PWWP domain-containing protein 2 (PDP2) in Arabidopsis thaliana

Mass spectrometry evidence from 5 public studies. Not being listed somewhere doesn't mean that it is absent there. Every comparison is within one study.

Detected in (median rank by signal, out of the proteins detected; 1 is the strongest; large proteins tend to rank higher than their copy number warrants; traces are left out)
- whole plant [no. 2800 of 10000 (1 study)]

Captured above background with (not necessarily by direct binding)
- ACINUSΔRSB-TurboID vs TurboID-YFP control — streptavidin pull-downs from 10-day-old Arabidopsis thaliana seedlings — 4.7-fold (n=3)
- histone H2B-TurboID pull-down vs nuclear TurboID-YFP control — biotin-labelled streptavidin pull-downs from transgenic Arabidopsis thaliana seedlings expressing nuclear TurboID-YFP — 5.1-fold (n=3)
- ACINUS ΔRSB-TurboID pull-down vs YFP-TurboID control — streptavidin pull-downs from biotin-treated Arabidopsis thaliana seedlings expressing TurboID fusions — 3.3-fold (n=3)

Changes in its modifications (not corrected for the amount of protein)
- S525 phosphorylation (Q9SF36): phosphate vs phosphate-starved — Arabidopsis thaliana suspension cell cultures — 2.2-fold lower (n=4)
- T517 phosphorylation (Q9SF36): phosphate vs phosphate-starved — Arabidopsis thaliana suspension cell cultures — 2.2-fold lower (n=4)